SCO2447, Trypsin-co-occurring domain-containing protein in Streptomyces coelicolor

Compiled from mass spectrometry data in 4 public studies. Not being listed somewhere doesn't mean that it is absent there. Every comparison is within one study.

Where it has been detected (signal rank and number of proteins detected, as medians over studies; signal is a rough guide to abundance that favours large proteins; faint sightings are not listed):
cultured cells | #740 of 1900 (4 studies, 350 to 750)

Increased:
65 h vs 33 h after inoculation (after vs before phosphate depletion) [mycelium of Streptomyces coelicolor M1152 from batch fermentations]: 1.7x (n=3)

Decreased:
strain 2H1I vs wild type [Streptomyces coelicolor colonies grown on SFM agar]: 1.6x (n=3)
strain 8H1B vs wild type [Streptomyces coelicolor colonies grown on SFM agar]: 1.7x (n=3)
strain 9H1A vs wild type [Streptomyces coelicolor colonies grown on SFM agar]: 2x (n=3)
strain 9H1B vs wild type [Streptomyces coelicolor colonies grown on SFM agar]: 1.6x (n=3)